Glia maturation factor (GMFB), Canis lupus [J9NV86]

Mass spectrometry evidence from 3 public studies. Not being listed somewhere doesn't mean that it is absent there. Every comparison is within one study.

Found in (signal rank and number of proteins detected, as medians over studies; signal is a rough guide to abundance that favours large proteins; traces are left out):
- cerebrospinal fluid	#520 of 1000 (1 study)
- endothelial colony-forming cells	#1600 of 7200 (1 study)

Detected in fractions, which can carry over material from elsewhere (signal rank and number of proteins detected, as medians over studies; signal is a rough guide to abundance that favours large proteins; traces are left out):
- jejunum, mucus	#520 of 3500 (1 study)
- ileum, mucus	#630 of 3100 (1 study)
- duodenum, mucus	#690 of 3300 (1 study)
- cecum, mucus	#630 of 2700 (1 study)
- distal colon, mucus	#780 of 3600 (1 study)
- proximal colon, mucus	#750 of 3200 (1 study)